Gm5431 – Predicted gene 5431 in Mus musculus

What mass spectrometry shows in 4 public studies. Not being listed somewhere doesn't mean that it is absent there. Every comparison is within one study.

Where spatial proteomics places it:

- cytoplasm | liver

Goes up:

- bone marrow-derived macrophages differentiated in vitro with M-CSF from C57BL/6J mice | LPS (10 ng/ml, 24 h) vs untreated | 2.6x (n=4)
- primary hepatocytes isolated from mouse liver, cultured | Lrrc58 siRNA A vs scramble siRNA | 1.4x (n=5)
- macrophages differentiated in culture from mouse Hoxb8 progenitors with M-CSF | poly(I:C) (10 µg/ml, 24 h) vs untrained | 3.1x (n=4)